== Pseudomonas putida PP_4737 – D-lactate dehydrogenase, putative ==

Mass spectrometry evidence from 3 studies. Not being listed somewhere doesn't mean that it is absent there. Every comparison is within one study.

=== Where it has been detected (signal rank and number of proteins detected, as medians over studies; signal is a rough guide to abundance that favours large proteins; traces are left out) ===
  cultured cells	no. 1300 of 2000 (2 studies, 1100 to 1400)

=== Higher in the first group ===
  cells of engineered Pseudomonas putida KT2440 strains; evolved strain LSM1 vs parental strain JE3692, both in high sugar mixture medium: 4.1x (n=4)
  Pseudomonas putida KT2440 engineered strain 2595; 24 h vs 8 h in deepwell plates: 2.8x (n=3)
  Pseudomonas putida KT2440 engineered strain 2595; 48 h vs 8 h in deepwell plates: 3.7x (n=3)
  Pseudomonas putida KT2440 engineered strain 2595; 24 h vs 8 h in tubes: 4.1x (n=3)
  Pseudomonas putida KT2440 engineered strain 2595; 48 h vs 8 h in tubes: 4.1x (n=3)